## Human abdominal drain fluid on day 3 after pancreatic surgery: postoperative leakage versus no leakage

Drain fluid collected on the third day after pancreatic surgery was compared between patients with an anastomotic leak and those without. In a leak, pancreatic juice containing digestive enzymes escapes into the abdomen and can provoke local inflammation. Neutrophils, the first immune cells recruited to injured or infected tissue, release granule proteins such as myeloperoxidase, azurocidin and lactotransferrin.

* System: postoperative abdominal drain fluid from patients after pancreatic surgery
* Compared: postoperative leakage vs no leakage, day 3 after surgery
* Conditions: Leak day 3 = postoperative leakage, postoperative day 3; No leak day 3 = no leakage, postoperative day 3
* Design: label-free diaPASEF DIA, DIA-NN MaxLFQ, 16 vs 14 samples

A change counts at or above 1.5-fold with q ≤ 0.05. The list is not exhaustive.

Of 1806 proteins compared, 127 were higher and 94 lower in “Leak day 3” than in “No leak day 3”.

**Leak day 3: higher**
Trypsin-2 (PRSS2) [P07478]: 10x, 13/14 agree; Pancreatic triacylglycerol lipase (PNLIP) [P16233]: 9x, 14/15 agree; Carboxypeptidase A1 (CPA1) [P15085]: 8.1x, 14/16 agree; Immunoglobulin heavy variable 3-74 (IGHV3-74) [A0A0B4J1X5]: 6.1x, 16/16 agree; Protein S100-A4 (S100A4) [P26447]: 5.6x, 16/16 agree; Immunoglobulin lambda variable 7-46 (IGLV7-46/IGLV7-43) [A0A075B6I9]: 5.5x, 15/16 agree; Azurocidin (AZU1) [P20160]: 4.6x, 15/16 agree; Protein S100-A6 (S100A6) [P06703]: 4x, 15/16 agree; Myeloblastin (PRTN3) [P24158]: 3.7x, 16/16 agree; Pancreatic alpha-amylase (AMY2A/AMY2B/AMY1B/…) [P04746]: 3.6x, 15/16 agree; Dr1-associated corepressor (DRAP1) [Q14919]: 3.3x, 13/13 agree; Protein S100-A11 (S100A11) [P31949]: 3.2x, 15/16 agree; Lactotransferrin (LTF) [P02788]: 3x, 16/16 agree; Myeloperoxidase (MPO) [P05164]: 2.9x, 13/16 agree; Hemoglobin subunit delta (HBD) [P02042]: 2.9x, 15/16 agree; Protein S100-P (S100P) [P25815]: 2.7x, 15/16 agree; Neutrophil collagenase (MMP8) [P22894]: 2.7x, 15/16 agree; Matrix metalloproteinase-9 (MMP9) [P14780]: 2.7x, 15/16 agree; Myosin regulatory light chain 12A (MYL12A/MYL12B) [P19105]: 2.7x, 15/15 agree.
Transketolase (TKT) [P29401]: 2.7x, 16/16 agree; Bactericidal permeability-increasing protein (BPI) [P17213]: 2.6x, 15/16 agree; Histone H3-7 (H3-7/H3C1/H3-3A/…) [Q5TEC6]: 2.5x, 15/16 agree; Cathelicidin antimicrobial peptide (CAMP) [P49913]: 2.5x, 15/16 agree; Catalase (CAT) [P04040]: 2.4x, 14/16 agree; Hemoglobin subunit gamma-1 (HBG1/HBG2) [P69891]: 2.4x, 14/16 agree; Arginase-1 (ARG1) [P05089]: 2.4x, 16/16 agree; Bisphosphoglycerate mutase (BPGM) [P07738]: 2.4x, 12/16 agree; Cathepsin G (CTSG) [P08311]: 2.4x, 14/16 agree; Peroxiredoxin-2 (PRDX2) [P32119]: 2.4x, 14/16 agree; 6-phosphogluconate dehydrogenase, decarboxylating (PGD) [P52209]: 2.3x, 15/16 agree; L-lactate dehydrogenase A chain (LDHA) [P00338]: 2.3x, 16/16 agree; Annexin A3 (ANXA3) [P12429]: 2.3x, 14/16 agree; Myosin regulatory light polypeptide 9 (MYL9/MYL12A/MYL12B) [P24844]: 2.2x, 13/15 agree; Cytochrome P450 4F3 (CYP4F3) [Q08477]: 2.2x, 13/14 agree; UV excision repair protein RAD23 homolog A (RAD23A) [P54725]: 2.2x, 8/9 agree; Fructose-bisphosphate aldolase A (ALDOA) [P04075]: 2.2x, 16/16 agree; Protein S100-A9 (S100A9) [P06702]: 2.2x, 15/16 agree; Neutrophil elastase (ELANE) [P08246]: 2.1x, 15/16 agree.
Leukocyte elastase inhibitor (SERPINB1) [P30740]: 2.1x, 15/16 agree; Proteasome subunit beta type-2 (PSMB2) [P49721]: 2.1x, 16/16 agree; Histone H4 (H4C1) [P62805]: 2x, 15/16 agree; Actin-related protein 2/3 complex subunit 3 (ARPC3) [O15145]: 2x, 12/16 agree; Cell adhesion molecule CEACAM8 (CEACAM8) [P31997]: 2x, 14/16 agree; Tubulin-specific chaperone A (TBCA) [O75347]: 2x, 15/16 agree; High mobility group protein B2 (HMGB2) [P26583]: 2x, 12/16 agree; Alpha-actinin-1 (ACTN1) [P12814]: 2x, 14/16 agree; Actin-related protein 2/3 complex subunit 5 (ARPC5) [O15511]: 2x, 13/16 agree; 14-3-3 protein beta/alpha (YWHAB) [P31946]: 2x, 15/16 agree; Leukotriene A-4 hydrolase (LTA4H) [P09960]: 2x, 16/16 agree; Transaldolase (TALDO1) [P37837]: 2x, 15/16 agree; Thioredoxin (TXN) [P10599]: 2x, 16/16 agree; Superoxide dismutase [Mn], mitochondrial (SOD2) [P04179]: 1.9x, 16/16 agree; Neutrophil gelatinase-associated lipocalin (LCN2) [P80188]: 1.9x, 15/16 agree; Protein S100-A8 (S100A8) [P05109]: 1.9x, 15/16 agree; Actin-related protein 3 (ACTR3) [P61158]: 1.9x, 15/16 agree; Purine nucleoside phosphorylase (PNP) [P00491]: 1.9x, 13/16 agree; Glycogen phosphorylase, liver form (PYGL) [P06737]: 1.9x, 15/16 agree.
Actin-related protein 2/3 complex subunit 4 (ARPC4) [P59998]: 1.9x, 15/16 agree; Fatty acid-binding protein 5 (FABP5) [Q01469]: 1.9x, 14/16 agree; Myosin light chain kinase, smooth muscle (MYLK) [Q15746]: 1.9x, 7/7 agree; Actin, alpha skeletal muscle (ACTA1/ACTG2/ACTB/…) [P68133]: 1.9x, 15/16 agree; Protein disulfide-isomerase A6 (PDIA6) [Q15084]: 1.8x, 15/16 agree; F-actin-capping protein subunit alpha-1 (CAPZA1) [P52907]: 1.8x, 15/16 agree; Histone H1.5 (H1-5) [P16401]: 1.8x, 14/16 agree; Nucleoside diphosphate kinase B (NME2) [P22392]: 1.8x, 15/16 agree; Endoplasmic reticulum resident protein 29 (ERP29) [P30040]: 1.8x, 15/16 agree; Protein-L-isoaspartate(D-aspartate) O-methyltransferase (PCMT1) [P22061]: 1.8x, 16/16 agree; Superoxide dismutase [Cu-Zn] (SOD1) [P00441]: 1.8x, 14/16 agree; 6-phosphogluconolactonase (PGLS) [O95336]: 1.8x, 16/16 agree; Alpha-enolase (ENO1) [P06733]: 1.8x, 14/16 agree; EF-hand domain-containing protein D2 (EFHD2) [Q96C19]: 1.8x, 14/16 agree; Nicotinate phosphoribosyltransferase (NAPRT) [Q6XQN6]: 1.8x, 12/16 agree; Proteasome subunit alpha type-3 (PSMA3) [P25788]: 1.8x, 15/16 agree; Cell division control protein 42 homolog (CDC42) [P60953]: 1.8x, 13/15 agree; Adenylate kinase 2, mitochondrial (AK2) [P54819]: 1.7x, 15/16 agree; Peptidoglycan recognition protein 1 (PGLYRP1) [O75594]: 1.7x, 16/16 agree.
Proteasome activator complex subunit 1 (PSME1) [Q06323]: 1.7x, 14/16 agree; Phospholipase B-like 1 (PLBD1) [Q6P4A8]: 1.7x, 13/16 agree; Glyceraldehyde-3-phosphate dehydrogenase (GAPDH) [P04406]: 1.7x, 15/16 agree; Ester hydrolase C11orf54 (C11orf54) [Q9H0W9]: 1.7x, 13/13 agree; Spectrin alpha chain, non-erythrocytic 1 (SPTAN1) [Q13813]: 1.7x, 15/16 agree; Glucose-6-phosphate isomerase (GPI) [P06744]: 1.7x, 14/16 agree; Actin-related protein 2/3 complex subunit 2 (ARPC2) [O15144]: 1.7x, 14/16 agree; Phosphoglycerate mutase 1 (PGAM1) [P18669]: 1.7x, 15/16 agree; Macrophage-capping protein (CAPG) [P40121]: 1.7x, 13/16 agree; Serine/threonine-protein phosphatase 2A activator (PTPA) [Q15257]: 1.7x, 13/16 agree; PITH domain-containing protein 1 (PITHD1) [Q9GZP4]: 1.7x, 15/16 agree; Cofilin-1 (CFL1) [P23528]: 1.7x, 14/16 agree; Protein S100-A12 (S100A12) [P80511]: 1.7x, 15/16 agree; Beta-glucuronidase (GUSB) [P08236]: 1.7x, 14/16 agree; Proteasome subunit alpha type-2 (PSMA2) [P25787]: 1.7x, 16/16 agree; Rho GDP-dissociation inhibitor 2 (ARHGDIB) [P52566]: 1.7x, 14/16 agree; Histone H1.10 (H1-10) [Q92522]: 1.7x, 14/15 agree; Alpha-actinin-4 (ACTN4) [O43707]: 1.7x, 14/16 agree; Cystatin-B (CSTB) [P04080]: 1.7x, 14/16 agree.
Peroxiredoxin-6 (PRDX6) [P30041]: 1.7x, 15/16 agree; Phosphopentomutase (PGM2) [Q96G03]: 1.7x, 15/16 agree; Hypoxanthine-guanine phosphoribosyltransferase (HPRT1) [P00492]: 1.7x, 14/16 agree; Bridging integrator 2 (BIN2) [Q9UBW5]: 1.7x, 15/16 agree; Proteasome subunit beta type-3 (PSMB3) [P49720]: 1.7x, 14/16 agree; Apoptosis-associated speck-like protein containing a CARD (PYCARD) [Q9ULZ3]: 1.6x, 14/16 agree; Actin, cytoplasmic 1 (ACTB/ACTG1) [P60709]: 1.6x, 15/16 agree; 10 kDa heat shock protein, mitochondrial (HSPE1) [P61604]: 1.6x, 16/16 agree; Translin (TSN) [Q15631]: 1.6x, 13/16 agree; Adenylyl cyclase-associated protein 1 (CAP1) [Q01518]: 1.6x, 13/16 agree; Thioredoxin reductase 1, cytoplasmic (TXNRD1) [Q16881]: 1.6x, 14/15 agree; Thioredoxin-dependent peroxide reductase, mitochondrial (PRDX3) [P30048]: 1.6x, 13/15 agree; Proteasome subunit alpha type-7 (PSMA7) [O14818]: 1.6x, 15/16 agree; Cytosolic purine 5'-nucleotidase (NT5C2) [P49902]: 1.6x, 13/13 agree; Lactoylglutathione lyase (GLO1) [Q04760]: 1.6x, 16/16 agree; Proteasome subunit alpha type-6 (PSMA6) [P60900]: 1.6x, 15/16 agree; Galectin-3 (LGALS3) [P17931]: 1.6x, 15/16 agree; LIM and SH3 domain protein 1 (LASP1) [Q14847]: 1.6x, 15/15 agree; 14-3-3 protein zeta/delta (YWHAZ) [P63104]: 1.6x, 14/16 agree.
Pyridoxal kinase (PDXK) [O00764]: 1.6x, 15/16 agree; Pyruvate kinase PKM (PKM) [P14618]: 1.6x, 15/16 agree; Plastin-2 (LCP1) [P13796]: 1.6x, 12/16 agree; Triosephosphate isomerase (TPI1) [P60174]: 1.6x, 14/16 agree; Adapter SH3BGRL (SH3BGRL) [O75368]: 1.6x, 15/16 agree; Serine/threonine-protein phosphatase CPPED1 (CPPED1) [Q9BRF8]: 1.5x, 13/15 agree; Synaptic vesicle membrane protein VAT-1 homolog (VAT1) [Q99536]: 1.5x, 13/16 agree; Glutathione S-transferase P (GSTP1) [P09211]: 1.5x, 12/16 agree; Peptidyl-prolyl cis-trans isomerase B (PPIB) [P23284]: 1.5x, 14/16 agree; Adenosylhomocysteinase (AHCY) [P23526]: 1.5x, 15/16 agree; Isocitrate dehydrogenase [NADP] cytoplasmic (IDH1) [O75874]: 1.5x, 15/16 agree; Calpain-1 catalytic subunit (CAPN1) [P07384]: 1.5x, 15/16 agree; 14-3-3 protein gamma (YWHAG) [P61981]: 1.5x, 15/16 agree.

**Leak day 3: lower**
Proteoglycan 3 (PRG3) [Q9Y2Y8]: 6.1x, 3/3 agree; Eosinophil peroxidase (EPX) [P11678]: 5.3x, 14/14 agree; Bone marrow proteoglycan (PRG2) [P13727]: 4x, 15/15 agree; Hepatocyte growth factor-like protein (MST1/MST1L) [P26927]: 3.3x, 15/16 agree; Probable non-functional immunoglobulin heavy variable 3-38-3 (IGHV3-38-3) [P0DTE1]: 3.3x, 10/11 agree; Immunoglobulin kappa variable 1-39 (IGKV1-39/IGKV1D-39) [P01597]: 2.9x, 15/16 agree; Secreted phosphoprotein 24 (SPP2) [Q13103]: 2.7x, 12/13 agree; Complement C1q subcomponent subunit B (C1QB) [P02746]: 2.6x, 15/16 agree; Cadherin-related family member 2 (CDHR2) [Q9BYE9]: 2.5x, 11/11 agree; Large ribosomal subunit protein eL14 (RPL14) [P50914]: 2.5x, 4/4 agree; Immunoglobulin kappa variable 1-8 (IGKV1-8/IGKV1-9) [A0A0C4DH67]: 2.4x, 14/16 agree.
Collagen alpha-1(XVIII) chain (COL18A1) [P39060]: 2.3x, 13/16 agree; Large ribosomal subunit protein eL21 (RPL21) [P46778]: 2.3x, 9/9 agree; Toll-like receptor 2 (TLR2) [O60603]: 2.3x, 8/8 agree; Neogenin (NEO1) [Q92859]: 2.3x, 7/8 agree; Sex hormone-binding globulin (SHBG) [P04278]: 2.3x, 13/16 agree; Apolipoprotein A-IV (APOA4) [P06727]: 2.2x, 13/16 agree; Ribonuclease 4 (RNASE4) [P34096]: 2.2x, 13/15 agree; Neuropilin-1 (NRP1) [O14786]: 2.2x, 15/15 agree; Ena/VASP-like protein (EVL) [Q9UI08]: 2.2x, 4/4 agree; Immunoglobulin heavy constant gamma 4 (IGHG4) [P01861]: 2.2x, 13/16 agree; Type-1 angiotensin II receptor-associated protein (AGTRAP) [Q6RW13]: 2.2x, 6/6 agree.
Immunoglobulin kappa variable 2-40 (IGKV2-40/IGKV2D-40) [A0A087WW87]: 2.2x, 14/14 agree; Complement C1q subcomponent subunit C (C1QC) [P02747]: 2.2x, 12/16 agree; Immunoglobulin heavy variable 5-51 (IGHV5-51) [A0A0C4DH38]: 2.1x, 15/16 agree; Insulin-like growth factor-binding protein 7 (IGFBP7) [Q16270]: 2.1x, 12/16 agree; Immunoglobulin heavy variable 3-72 (IGHV3-72) [A0A0B4J1Y9]: 2.1x, 14/16 agree; BPI fold-containing family B member 1 (BPIFB1) [Q8TDL5]: 2.1x, 10/10 agree; Plexin domain-containing protein 2 (PLXDC2) [Q6UX71]: 2.1x, 14/15 agree; Immunoglobulin lambda-like polypeptide 1 (IGLL1) [P15814]: 2.1x, 14/16 agree; Small ribosomal subunit protein uS12 (RPS23) [P62266]: 2.1x, 5/5 agree; Small ribosomal subunit protein eS10 (RPS10) [P46783]: 2.1x, 13/15 agree; Contactin-1 (CNTN1) [Q12860]: 2x, 10/10 agree.
Immunoglobulin heavy variable 1-18 (IGHV1-18) [A0A0C4DH31]: 2x, 15/16 agree; Coagulation factor V (F5) [P12259]: 2x, 13/16 agree; Adhesion G-protein coupled receptor G6 (ADGRG6) [Q86SQ4]: 2x, 12/12 agree; Collectin-11 (COLEC11) [Q9BWP8]: 2x, 12/14 agree; GTPase IMAP family member 4 (GIMAP4) [Q9NUV9]: 2x, 15/15 agree; Plasma kallikrein (KLKB1) [P03952]: 2x, 13/16 agree; Carboxypeptidase B2 (CPB2) [Q96IY4]: 2x, 12/16 agree; N-acetylglucosamine-1-phosphotransferase subunit gamma (GNPTG) [Q9UJJ9]: 2x, 12/14 agree; Receptor-type tyrosine-protein phosphatase F (PTPRF) [P10586]: 2x, 12/14 agree; Immunoglobulin kappa variable 1-27 (IGKV1-27) [A0A075B6S5]: 2x, 15/16 agree; Immunoglobulin heavy variable 3-49 (IGHV3-49) [A0A0A0MS15]: 1.9x, 15/16 agree.
rRNA 2'-O-methyltransferase fibrillarin (FBL) [P22087]: 1.9x, 7/7 agree; Reticulon-4 receptor-like 2 (RTN4RL2) [Q86UN3]: 1.9x, 8/8 agree; Small ribosomal subunit protein uS3 (RPS3) [P23396]: 1.9x, 15/16 agree; Vascular cell adhesion protein 1 (VCAM1) [P19320]: 1.9x, 12/15 agree; Phosphoenolpyruvate carboxykinase [GTP], mitochondrial (PCK2) [Q16822]: 1.9x, 8/8 agree; Immunoglobulin kappa variable 3D-20 (IGKV3D-20/IGKV3-20) [A0A0C4DH25]: 1.9x, 15/16 agree; Syntaxin-11 (STX11) [O75558]: 1.9x, 9/9 agree; Large ribosomal subunit protein uL22 (RPL17) [P18621]: 1.9x, 8/8 agree; Cystatin-C (CST3) [P01034]: 1.9x, 12/16 agree; Phosphatidylethanolamine-binding protein 4 (PEBP4) [Q96S96]: 1.9x, 9/12 agree; Large ribosomal subunit protein uL2 (RPL8) [P62917]: 1.9x, 11/12 agree.
Matrix metalloproteinase-19 (MMP19) [Q99542]: 1.9x, 11/11 agree; Semaphorin-4B (SEMA4B) [Q9NPR2]: 1.9x, 14/14 agree; Haptoglobin-related protein (HPR) [P00739]: 1.8x, 12/16 agree; Lupus La protein (SSB) [P05455]: 1.8x, 12/13 agree; Large ribosomal subunit protein eL29 (RPL29) [P47914]: 1.8x, 9/9 agree; Fetuin-B (FETUB) [Q9UGM5]: 1.8x, 15/16 agree; Immunoglobulin kappa variable 1D-8 (IGKV1D-8) [A0A087WSZ0]: 1.8x, 14/16 agree; Large ribosomal subunit protein uL14 (RPL23) [P62829]: 1.8x, 6/6 agree; Inhibin beta C chain (INHBC) [P55103]: 1.8x, 11/13 agree; Large ribosomal subunit protein uL3 (RPL3) [P39023]: 1.7x, 9/9 agree; Tenascin (TNC) [P24821]: 1.7x, 13/15 agree.
Aspartyl/asparaginyl beta-hydroxylase (ASPH) [Q12797]: 1.7x, 7/7 agree; Amino acid transporter heavy chain SLC3A2 (SLC3A2) [P08195]: 1.7x, 15/16 agree; Immunoglobulin heavy constant gamma 2 (IGHG2) [P01859]: 1.7x, 14/16 agree; Ubiquitin-like protein NEDD8 (NEDD8) [Q15843]: 1.7x, 10/12 agree; Alpha-mannosidase 2 (MAN2A1) [Q16706]: 1.7x, 10/12 agree; Cation-independent mannose-6-phosphate receptor (IGF2R) [P11717]: 1.7x, 15/15 agree; Roundabout homolog 4 (ROBO4) [Q8WZ75]: 1.7x, 13/13 agree; Immunoglobulin heavy variable 1-45 (IGHV1-45) [A0A0A0MS14]: 1.7x, 14/16 agree; Inter-alpha-trypsin inhibitor heavy chain H3 (ITIH3) [Q06033]: 1.7x, 13/16 agree; Endoplasmic reticulum aminopeptidase 2 (ERAP2) [Q6P179]: 1.7x, 5/5 agree; Cartilage intermediate layer protein 1 (CILP) [O75339]: 1.6x, 13/15 agree.
Platelet endothelial cell adhesion molecule (PECAM1) [P16284]: 1.6x, 11/12 agree; Endothelial protein C receptor (PROCR) [Q9UNN8]: 1.6x, 13/15 agree; Phosphatidylcholine-sterol acyltransferase (LCAT) [P04180]: 1.6x, 14/16 agree; Aminopeptidase N (ANPEP) [P15144]: 1.6x, 15/16 agree; Apoptosis regulator BAX (BAX) [Q07812]: 1.6x, 10/11 agree; Nascent polypeptide-associated complex subunit alpha, muscle-specific form (NACA) [E9PAV3]: 1.6x, 16/16 agree; Putative RNA-binding protein Luc7-like 2 (LUC7L2) [Q9Y383]: 1.6x, 11/11 agree; Serine/arginine-rich splicing factor 1 (SRSF1) [Q07955]: 1.6x, 10/11 agree; Large ribosomal subunit protein uL4 (RPL4) [P36578]: 1.6x, 14/15 agree; Fibulin-1 (FBLN1) [P23142]: 1.5x, 13/16 agree; Amine oxidase [copper-containing] 3 (AOC3) [Q16853]: 1.5x, 13/16 agree.
SPARC (SPARC) [P09486]: 1.5x, 14/15 agree; Neural cell adhesion molecule 1 (NCAM1) [P13591]: 1.5x, 12/12 agree; Stabilin-1 (STAB1) [Q9NY15]: 1.5x, 12/13 agree; Heterogeneous nuclear ribonucleoprotein M (HNRNPM) [P52272]: 1.5x, 13/15 agree; Macrophage colony-stimulating factor 1 receptor (CSF1R) [P07333]: 1.5x, 14/15 agree; Small ribosomal subunit protein uS4 (RPS9) [P46781]: 1.5x, 15/16 agree.

Pancreatic enzymes, with trypsin-2, lipase and carboxypeptidase A1 at the top, remain higher in leak fluid. Neutrophil granule proteins also rise, including azurocidin, myeloblastin, myeloperoxidase, lactotransferrin, neutrophil collagenase, BPI and cathelicidin, indicating an inflammatory infiltrate. In contrast, the eosinophil granule proteins PRG2, PRG3 and eosinophil peroxidase are lower in leak fluid.